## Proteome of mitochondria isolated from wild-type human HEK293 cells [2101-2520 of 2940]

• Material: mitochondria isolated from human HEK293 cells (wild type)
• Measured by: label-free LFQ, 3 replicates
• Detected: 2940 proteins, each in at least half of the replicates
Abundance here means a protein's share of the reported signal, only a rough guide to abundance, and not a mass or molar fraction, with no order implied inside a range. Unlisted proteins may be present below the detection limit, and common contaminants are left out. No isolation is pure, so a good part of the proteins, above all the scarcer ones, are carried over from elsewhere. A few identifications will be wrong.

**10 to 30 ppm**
• ACACA (Acetyl-CoA carboxylase 1)
• ACADL (Long-chain specific acyl-CoA dehydrogenase, mitochondrial)
• ACBD5 (Acyl-CoA-binding domain-containing protein 5)
• ACOT8 (Acyl-coenzyme A thioesterase 8)
• ADAMTS1 (A disintegrin and metalloproteinase with thrombospondin motifs 1)
• ADCK2 (Uncharacterized aarF domain-containing protein kinase 2)
• ADGRE5 (Adhesion G protein-coupled receptor E5)
• ADK (Adenosine kinase)
• ADO (2-aminoethanethiol dioxygenase)
• AGTRAP (Type-1 angiotensin II receptor-associated protein)
• AIDA (Axin interactor, dorsalization-associated protein)
• AMFR (E3 ubiquitin-protein ligase AMFR)
• ANGEL1 (Protein angel homolog 1)
• ANO6 (Anoctamin-6)
• ANP32E (Acidic leucine-rich nuclear phosphoprotein 32 family member E)
• ANTKMT (Adenine nucleotide translocase lysine N-methyltransferase)
• AP1B1 (AP-1 complex subunit beta-1)
• APEH (Acylamino-acid-releasing enzyme)
• API5 (Apoptosis inhibitor 5)
• APLP2 (Amyloid beta precursor like protein 2)
• ARF4 (ADP-ribosylation factor 4)
• ARL3 (ADP-ribosylation factor-like protein 3)
• ATL2 (Atlastin-2)
• ATP1A3 (Sodium/potassium-transporting ATPase subunit alpha-3)
• ATP6V0A2 (V-type proton ATPase 116 kDa subunit a 2)
• ATP6V1H (V-type proton ATPase subunit H)
• BAIAP2 (BAR/IMD domain-containing adapter protein 2)
• BAIAP2L1 (BAR/IMD domain-containing adapter protein 2-like 1)
• BBC3 (Bcl-2-binding component 3, isoforms 1/2)
• BCAP29 (B-cell receptor-associated protein 29)
• BCL2L1 (Bcl-2-like protein 1)
• BCL2L11 (Bcl-2-like protein 11)
• BLOC1S1 (Biogenesis of lysosome-related organelles complex 1 subunit 1)
• BNIP1 (Vesicle transport protein SEC20)
• BOD1 (Biorientation of chromosomes in cell division protein 1)
• BORCS5 (BLOC-1-related complex subunit 5)
• BPNT2 (Golgi-resident adenosine 3',5'-bisphosphate 3'-phosphatase)
• BRD3 (Bromodomain-containing protein 3)
• C3orf33 (Protein C3orf33)
• CADM4 (Cell adhesion molecule 4)
• CAPN2 (Calpain-2 catalytic subunit)
• CAPNS1/CAPNS2 (Calpain small subunit 1)
• CAST (Calpastatin)
• CBFB (Core-binding factor subunit beta)
• CBR3 (Carbonyl reductase [NADPH] 3)
• CCDC134 (Coiled-coil domain-containing protein 134)
• CD47 (Leukocyte surface antigen CD47)
• CDC42BPA (Serine/threonine-protein kinase MRCK alpha)
• CDC42EP1 (Cdc42 effector protein 1)
• CDV3 (Protein CDV3 homolog)
• CEBPZOS (Protein CEBPZOS)
• CHLSN (Protein cholesin)
• CIAPIN1 (Anamorsin)
• CIRBP (Cold-inducible RNA-binding protein)
• CKS1B (Cyclin-dependent kinases regulatory subunit 1)
• CLTB (Clathrin light chain B)
• CLUH (Clustered mitochondria protein homolog)
• CNDP2 (Cytosolic non-specific dipeptidase)
• CNN2 (Calponin-2)
• CNOT1 (CCR4-NOT transcription complex subunit 1)
• CNPY3 (Protein canopy homolog 3)
• COPE (Coatomer subunit epsilon)
• COQ4 (Ubiquinone biosynthesis protein COQ4 homolog, mitochondrial)
• COX16 (Cytochrome c oxidase assembly protein COX16 homolog, mitochondrial)
• CPNE1 (Copine-1)
• CPT1A (Carnitine O-palmitoyltransferase 1, liver isoform)
• CRABP2 (Cellular retinoic acid-binding protein 2)
• CSK (Tyrosine-protein kinase CSK)
• CSNK1G3 (Casein kinase I isoform gamma-3)
• CSNK2A2 (Casein kinase II subunit alpha')
• CSTF2/CSTF2T (Cleavage stimulation factor subunit 2)
• CTSV (Cathepsin L2)
• CUL1 (Cullin-1)
• DDB1 (DNA damage-binding protein 1)
• DEK (Protein DEK)
• DHRS7B (Dehydrogenase/reductase SDR family member 7B)
• DNAJC10 (DnaJ homolog subfamily C member 10)
• DNAJC25/GNG10 (DnaJ homolog subfamily C member 25)
• DNAJC30 (DnaJ homolog subfamily C member 30, mitochondrial)
• DST (Dystonin)
• DTD1 (D-aminoacyl-tRNA deacylase 1)
• DUS2 (tRNA-dihydrouridine(20) synthase [NAD(P)+]-like)
• ECD (Protein ecdysoneless homolog)
• EEF1A2 (Elongation factor 1-alpha 2)
• EIF3J (Eukaryotic translation initiation factor 3 subunit J)
• EIF4B (Eukaryotic translation initiation factor 4B)
• EIF4G2 (Eukaryotic translation initiation factor 4 gamma 2)
• ELP1 (Elongator complex protein 1)
• EMB (Embigin)
• EMC4 (ER membrane protein complex subunit 4)
• EPN1 (Epsin-1)
• EPS15 (Epidermal growth factor receptor substrate 15)
• ERGIC3 (Endoplasmic reticulum-Golgi intermediate compartment protein 3)
• EXOC1 (Exocyst complex component 1)
• EXOC5 (Exocyst complex component 5)
• EXOC7 (Exocyst complex component 7)
• FAM98B (Protein FAM98B)
• FAS (Tumor necrosis factor receptor superfamily member 6)
• FBXL4 (F-box/LRR-repeat protein 4)
• FHIT (Bis(5'-adenosyl)-triphosphatase)
• FLVCR1 (Choline/ethanolamine transporter FLVCR1)
• FNDC3A (Fibronectin type-III domain-containing protein 3A)
• FTL (Ferritin light chain)
• FYN (Tyrosine-protein kinase Fyn)
• GIPC1 (PDZ domain-containing protein GIPC1)
• GLIPR2 (Golgi-associated plant pathogenesis-related protein 1)
• GLYR1 (Cytokine-like nuclear factor N-PAC)
• GMPS (GMP synthase [glutamine-hydrolyzing])
• GNAI1 (Guanine nucleotide-binding protein G(i) subunit alpha-1)
• GOLIM4 (Golgi integral membrane protein 4)
• GOLPH3 (Golgi phosphoprotein 3)
• GPD1L (Glycerol-3-phosphate dehydrogenase 1-like protein)
• GRK6 (G protein-coupled receptor kinase 6)
• HDAC2 (Histone deacetylase 2)
• HDGF (Hepatoma-derived growth factor)
• HGFAC (Hepatocyte growth factor activator serine protease)
• HIP1R (Huntingtin-interacting protein 1-related protein)
• HMGA2 (High mobility group protein HMGI-C)
• HNRNPUL1 (Heterogeneous nuclear ribonucleoprotein U-like protein 1)
• HSD17B7 (3-keto-steroid reductase/17-beta-hydroxysteroid dehydrogenase 7)
• HSPA4L (Heat shock 70 kDa protein 4L)
• IDH1 (Isocitrate dehydrogenase [NADP] cytoplasmic)
• IGF2BP3 (Insulin-like growth factor 2 mRNA-binding protein 3)
• INA (Alpha-internexin)
• INSR (Insulin receptor)
• ITGA5 (Integrin alpha-5)
• ITGA6 (Integrin alpha-6)
• ITGAV (Integrin alpha-V)
• ITM2B (Integral membrane protein 2B)
• ITPR1 (Inositol 1,4,5-trisphosphate-gated calcium channel ITPR1)
• ITPR2 (Inositol 1,4,5-trisphosphate-gated calcium channel ITPR2)
• JAM3 (Junctional adhesion molecule C)
• KCTD3 (BTB/POZ domain-containing protein KCTD3)
• KIAA2013 (Uncharacterized protein KIAA2013)
• KPNA3 (Importin subunit alpha-4)
• LAMTOR4 (Ragulator complex protein LAMTOR4)
• LANCL1 (Glutathione S-transferase LANCL1)
• LEMD3 (Inner nuclear membrane protein Man1)
• LMF2 (Lipase maturation factor 2)
• LNPEP (Leucyl-cystinyl aminopeptidase)
• LNPK (Endoplasmic reticulum junction formation protein lunapark)
• LPCAT1 (Lysophosphatidylcholine acyltransferase 1)
• LRRFIP1 (Leucine-rich repeat flightless-interacting protein 1)
• LSM12 (Protein LSM12)
• MAGOHB/MAGOH (Protein mago nashi homolog 2)
• MAP1LC3B/MAP1LC3B2/MAP1LC3A (Microtubule-associated protein 1 light chain 3 beta)
• MAP2K1 (Dual specificity mitogen-activated protein kinase kinase 1)
• MAPRE2 (Microtubule-associated protein RP/EB family member 2)
• MAZ (Myc-associated zinc finger protein)
• MCFD2 (Multiple coagulation factor deficiency protein 2)
• MCM2 (DNA replication licensing factor MCM2)
• MEAK7 (MTOR-associated protein MEAK7)
• METAP1 (Methionine aminopeptidase 1)
• MGST1 (Microsomal glutathione S-transferase 1)
• MIEF1 (Mitochondrial dynamics protein MIEF1)
• MOB1A/MOB1B (MOB kinase activator 1A)
• MOV10 (Helicase MOV-10)
• MPDU1 (Mannose-P-dolichol utilization defect 1 protein)
• MSH2 (DNA mismatch repair protein Msh2)
• MSI2 (RNA-binding protein Musashi homolog 2)
• MTFMT (Methionyl-tRNA formyltransferase, mitochondrial)
• MTREX (Exosome RNA helicase MTR4)
• MYCBP (c-Myc-binding protein)
• MYO18A (Unconventional myosin-XVIIIa)
• MYO1E (Unconventional myosin-Ie)
• NAA25 (N-alpha-acetyltransferase 25, NatB auxiliary subunit)
• NAP1L4 (Nucleosome assembly protein 1-like 4)
• NCAPH (Condensin complex subunit 2)
• NCR3LG1 (Natural cytotoxicity triggering receptor 3 ligand 1)
• NMT1 (Glycylpeptide N-tetradecanoyltransferase 1)
• NOP56 (Nucleolar protein 56)
• NT5C (5'(3')-deoxyribonucleotidase, cytosolic type)
• NUCB1 (Nucleobindin-1)
• NUFIP2 (FMR1-interacting protein NUFIP2)
• NUMB (Protein numb homolog)
• NUP43 (Nucleoporin Nup43)
• OGT (UDP-N-acetylglucosamine--peptide N-acetylglucosaminyltransferase 110 kDa subunit)
• OSBPL11 (Oxysterol-binding protein-related protein 11)
• OSBPL9 (Oxysterol-binding protein-related protein 9)
• PAFAH1B1 (Platelet-activating factor acetylhydrolase IB subunit beta)
• PAIP1 (Polyadenylate-binding protein-interacting protein 1)
• PALS1 (Protein PALS1)
• PCBD1 (Pterin-4-alpha-carbinolamine dehydratase)
• PCNT (Pericentrin)
• PDS5B (Sister chromatid cohesion protein PDS5 homolog B)
• PDZD11 (PDZ domain-containing protein 11)
• PDZD8 (PDZ domain-containing protein 8)
• PEX6 (Peroxisomal ATPase PEX6)
• PFDN4 (Prefoldin subunit 4)
• PFKM (ATP-dependent 6-phosphofructokinase, muscle type)
• PGLS (6-phosphogluconolactonase)
• PI4KA (Phosphatidylinositol 4-kinase alpha)
• PIGK (GPI-anchor transamidase)
• PIGT (GPI-anchor transamidase component PIGT)
• PIP4P1 (Type 1 phosphatidylinositol 4,5-bisphosphate 4-phosphatase)
• PLA2G15 (Lysosomal phospholipase A and acyltransferase)
• PLS1 (Plastin-1)
• PLXNA1 (Plexin-A1)
• PNN (Pinin)
• PODXL2 (Podocalyxin-like protein 2)
• POLR1C (DNA-directed RNA polymerases I and III subunit RPAC1)
• PPAT (Amidophosphoribosyltransferase)
• PPDPF (Pancreatic progenitor cell differentiation and proliferation factor)
• PPP1R9B (Neurabin-2)
• PRKAR1A (cAMP-dependent protein kinase type I-alpha regulatory subunit)
• PRKCI (Protein kinase C iota type)
• PRMT1 (Protein arginine N-methyltransferase 1)
• PRNP (Major prion protein)
• PRPS2 (Ribose-phosphate pyrophosphokinase 2)
• PRPSAP2 (Phosphoribosyl pyrophosphate synthase-associated protein 2)
• PRRC2C (Protein PRRC2C)
• PRXL2A (Peroxiredoxin-like 2A)
• PSEN1 (Presenilin-1)
• PSMA2 (Proteasome subunit alpha type-2)
• PSMB4 (Proteasome subunit beta type-4)
• PSMC5 (26S proteasome regulatory subunit 8)
• PSMD12 (26S proteasome non-ATPase regulatory subunit 12)
• PSMD13 (26S proteasome non-ATPase regulatory subunit 13)
• PSMD6 (26S proteasome non-ATPase regulatory subunit 6)
• PSME1 (Proteasome activator complex subunit 1)
• PTP4A2 (Protein tyrosine phosphatase type IVA 2)
• PTPN9 (Tyrosine-protein phosphatase non-receptor type 9)
• PTPRG (Receptor-type tyrosine-protein phosphatase gamma)
• PTPRK (Receptor-type tyrosine-protein phosphatase kappa)
• PTPRS (Receptor-type tyrosine-protein phosphatase S)
• RAB11FIP1 (Rab11 family-interacting protein 1)
• RAB31/RAB22A (Ras-related protein Rab-31)
• RALY (RNA-binding protein Raly)
• RANBP6 (Ran-binding protein 6)
• RAP2C (Ras-related protein Rap-2c)
• REEP4 (Receptor expression-enhancing protein 4)
• RFC2 (Replication factor C subunit 2)
• RHOB (Rho-related GTP-binding protein RhoB)
• RMDN2 (Regulator of microtubule dynamics protein 2)
• RNPEP (Aminopeptidase B)
• RPL38 (Large ribosomal subunit protein eL38)
• RPS6KA3 (Ribosomal protein S6 kinase alpha-3)
• RRM1 (Ribonucleoside-diphosphate reductase large subunit)
• RSU1 (Ras suppressor protein 1)
• S100A11 (Protein S100-A11)
• SCD (Stearoyl-CoA desaturase)
• SCML2 (Sex comb on midleg-like protein 2)
• SDC1 (Syndecan-1)
• SDF2 (Stromal cell-derived factor 2)
• SEC23A (Protein transport protein Sec23A)
• SELENOO (Protein adenylyltransferase SelO, mitochondrial)
• SF3B3 (Splicing factor 3B subunit 3)
• SF3B5 (Splicing factor 3B subunit 5)
• SH3GLB1 (Endophilin-B1)
• SHC1 (SHC-transforming protein 1)
• SHOC2 (Leucine-rich repeat protein SHOC-2)
• SLC1A4 (Neutral amino acid transporter A)
• SLC25A16 (Solute carrier family 25 member 16)
• SLC25A33 (Solute carrier family 25 member 33)
• SLC4A2 (Anion exchange protein 2)
• SLC5A6 (Sodium-dependent multivitamin transporter)
• SLC7A1 (High affinity cationic amino acid transporter 1)
• SMARCA4 (SWI/SNF-related matrix-associated actin-dependent regulator of chromatin subfamily A member 4)
• SMARCB1 (SWI/SNF-related matrix-associated actin-dependent regulator of chromatin subfamily B member 1)
• SMS (Spermine synthase)
• SNAP47 (Synaptosomal-associated protein 47)
• SNRPA (U1 small nuclear ribonucleoprotein A)
• SNX6 (Sorting nexin-6)
• SORT1 (Sortilin)
• SPAG9 (C-Jun-amino-terminal kinase-interacting protein 4)
• SPART (Spartin)
• SPCS3 (Signal peptidase complex subunit 3)
• SRC (Proto-oncogene tyrosine-protein kinase Src)
• SRI (Sorcin)
• SRP68 (Signal recognition particle subunit SRP68)
• SRSF10/SRSF12 (Serine/arginine-rich splicing factor 10)
• SRSF7 (Serine/arginine-rich splicing factor 7)
• STAG2 (Cohesin subunit SA-2)
• STAM (Signal transducing adapter molecule 1)
• STRN (Striatin)
• STX18 (Syntaxin-18)
• STX5 (Syntaxin-5)
• STX8 (Syntaxin-8)
• STXBP2 (Syntaxin-binding protein 2)
• SULT1A1/SULT1A2 (Sulfotransferase 1A1)
• SUMF2 (Inactive C-alpha-formylglycine-generating enzyme 2)
• SUN1 (SUN domain-containing protein 1)
• SUN2 (SUN domain-containing protein 2)
• TAF15 (TATA-binding protein-associated factor 2N)
• TAOK1 (Serine/threonine-protein kinase TAO1)
• TATDN1 (Deoxyribonuclease TATDN1)
• TDRP (Testis development-related protein)
• TIAL1 (Nucleolysin TIAR)
• TJP2 (Tight junction protein 2)
• TMED1 (Transmembrane emp24 domain-containing protein 1)
• TMEM165 (Putative divalent cation/proton antiporter TMEM165)
• TMEM242 (Transmembrane protein 242)
• TNFRSF10B (Tumor necrosis factor receptor superfamily member 10B)
• TRIP13 (Pachytene checkpoint protein 2 homolog)
• TRMT1 (tRNA (guanine(26)-N(2))-dimethyltransferase)
• TRMT2B (tRNA (uracil-5-)-methyltransferase homolog B)
• TSN (Translin)
• TSPO (Translocator protein)
• TSR1 (Pre-rRNA-processing protein TSR1 homolog)
• TUBB6 (Tubulin beta-6 chain)
• TUBGCP2 (Gamma-tubulin complex component 2)
• TWF1 (Twinfilin-1)
• TXLNG (Gamma-taxilin)
• TXNL1 (Thioredoxin-like protein 1)
• TXNRD1 (Thioredoxin reductase 1, cytoplasmic)
• UBE2E1 (Ubiquitin-conjugating enzyme E2 E1)
• UBE2K (Ubiquitin-conjugating enzyme E2 K)
• UBE2S (Ubiquitin-conjugating enzyme E2 S)
• UBQLN1 (Ubiquilin-1)
• UCHL3 (Ubiquitin carboxyl-terminal hydrolase isozyme L3)
• UFD1 (Ubiquitin recognition factor in ER-associated degradation protein 1)
• UFSP2 (Ufm1-specific protease 2)
• VKORC1 (Vitamin K epoxide reductase complex subunit 1)
• VPS13D (Intermembrane lipid transfer protein VPS13D)
• VPS45 (Vacuolar protein sorting-associated protein 45)
• VPS4A (Vacuolar protein sorting-associated protein 4A)
• XRCC1 (DNA repair protein XRCC1)
• YRDC (Threonylcarbamoyl-AMP synthase)
• YTHDF2 (YTH domain-containing family protein 2)
• ZC3H15 (Zinc finger CCCH domain-containing protein 15)
• ZNF711 (Zinc finger protein 711)
• ZW10 (Centromere/kinetochore protein zw10 homolog)

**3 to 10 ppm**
• AASDHPPT (L-aminoadipate-semialdehyde dehydrogenase-phosphopantetheinyl transferase)
• ABR (Active breakpoint cluster region-related protein)
• ACIN1 (Apoptotic chromatin condensation inducer in the nucleus)
• ANKRD17/ANKHD1 (Ankyrin repeat domain-containing protein 17)
• AP3B1 (AP-3 complex subunit beta-1)
• ATP11C (Phospholipid-transporting ATPase IG)
• BPNT1 (3'(2'),5'-bisphosphate nucleotidase 1)
• BZW2 (eIF5-mimic protein 1)
• CAMLG (Guided entry of tail-anchored proteins factor CAMLG)
• CCDC90B (Coiled-coil domain-containing protein 90B, mitochondrial)
• CDK5 (Cyclin-dependent kinase 5)
• CNNM3 (Metal transporter CNNM3)
• COPB2 (Coatomer subunit beta')
• CRKL (Crk-like protein)
• CUX1 (Homeobox protein cut-like 1)
• DCAF7 (DDB1- and CUL4-associated factor 7)
• DNAJC1 (DnaJ homolog subfamily C member 1)
• ECPAS (Proteasome adapter and scaffold protein ECM29)
• EDC4 (Enhancer of mRNA-decapping protein 4)
• EIF3H (Eukaryotic translation initiation factor 3 subunit H)
• EIF5 (Eukaryotic translation initiation factor 5)
• EXOC4 (Exocyst complex component 4)
• FAHD2B (Oxaloacetate tautomerase FAHD2B, mitochondrial)
• GOLM2 (Protein GOLM2)
• GOSR1 (Golgi SNAP receptor complex member 1)
• GPC4 (Glypican-4)
• GRWD1 (Glutamate-rich WD repeat-containing protein 1)
• HNRNPH2 (Heterogeneous nuclear ribonucleoprotein H2)
• ICMT (Protein-S-isoprenylcysteine O-methyltransferase)
• ISOC1 (Isochorismatase domain-containing protein 1)
• KDELR2 (ER lumen protein-retaining receptor 2)
• KIF2A (Kinesin-like protein KIF2A)
• LDAH (Lipid droplet-associated hydrolase)
• MCAM (Cell surface glycoprotein MUC18)
• MCUR1 (Mitochondrial calcium uniporter regulator 1)
• MED29 (Mediator of RNA polymerase II transcription subunit 29)
• NAA50 (N-alpha-acetyltransferase 50)
• NAXD (ATP-dependent (S)-NAD(P)H-hydrate dehydratase)
• NMES1 (Normal mucosa of esophagus-specific gene 1 protein)
• NPLOC4 (Nuclear protein localization protein 4 homolog)
• NUDT12 (NAD-capped RNA hydrolase NUDT12)
• PAFAH1B3 (Platelet-activating factor acetylhydrolase IB subunit alpha1)
• PCDH7 (Protocadherin-7)
• PDCD6 (Programmed cell death protein 6)
• PDLIM7 (PDZ and LIM domain protein 7)
• PEPD (Xaa-Pro dipeptidase)
• PGM2 (Phosphopentomutase)
• PIEZO1 (Piezo-type mechanosensitive ion channel component 1)
• PIK3R1 (Phosphatidylinositol 3-kinase regulatory subunit alpha)
• PIP4K2A (Phosphatidylinositol 5-phosphate 4-kinase type-2 alpha)
• PLEKHA7 (Pleckstrin homology domain-containing family A member 7)
• PLK1 (Serine/threonine-protein kinase PLK1)
• PPFIBP1 (Liprin-beta-1)
• PROCR (Endothelial protein C receptor)
• PSMA3 (Proteasome subunit alpha type-3)
• PSMC1 (26S proteasome regulatory subunit 4)
• PSMC6 (26S proteasome regulatory subunit 10B)
• PSMD10 (26S proteasome non-ATPase regulatory subunit 10)
• PSMF1 (Proteasome inhibitor PI31 subunit)
• PTRH1 (Peptidyl-tRNA hydrolase)
• RAB8B (Ras-related protein Rab-8B)
• RALB (Ras-related protein Ral-B)
• RETSAT (All-trans-retinol 13,14-reductase)
• RMC1 (Regulator of MON1-CCZ1 complex)
• SCAF4 (SR-related and CTD-associated factor 4)
• SHTN1 (Shootin-1)
• SIRT2 (NAD-dependent protein deacetylase sirtuin-2)
• SLC25A30 (Kidney mitochondrial carrier protein 1)
• SLC39A6 (Zinc transporter ZIP6)
• SLC5A3 (Sodium/myo-inositol cotransporter)
• SMAD4 (Mothers against decapentaplegic homolog 4)
• SMPDL3B (Acid sphingomyelinase-like phosphodiesterase 3b)
• SNX1 (Sorting nexin-1)
• SNX12 (Sorting nexin-12)
• SNX27 (Sorting nexin-27)
• STX16 (Syntaxin-16)
• SVIL (Supervillin)
• TALDO1 (Transaldolase)
• TBC1D24 (TBC1 domain family member 24)
• THOC3 (THO complex subunit 3)
• TMUB1 (Transmembrane and ubiquitin-like domain-containing protein 1)
• TOR1A (Torsin-1A)
• TPBG (Trophoblast glycoprotein)
• TPD52 (Tumor protein D52)
• TRA2B (Transformer-2 protein homolog beta)
• TTC1 (Tetratricopeptide repeat protein 1)
• TTC13 (Tetratricopeptide repeat protein 13)
• TYMS (Thymidylate synthase)
• UBAC2 (Ubiquitin-associated domain-containing protein 2)
• UBXN1 (UBX domain-containing protein 1)
• UFM1 (Ubiquitin-fold modifier 1)
• UNC45A (Protein unc-45 homolog A)
• VKORC1L1 (Vitamin K epoxide reductase complex subunit 1-like protein 1)
• VPS28 (Vacuolar protein sorting-associated protein 28 homolog)
• WASF2 (Actin-binding protein WASF2)
• XPNPEP1 (Xaa-Pro aminopeptidase 1)
• XRN2 (5'-3' exoribonuclease 2)
• ZFR (Zinc finger RNA-binding protein)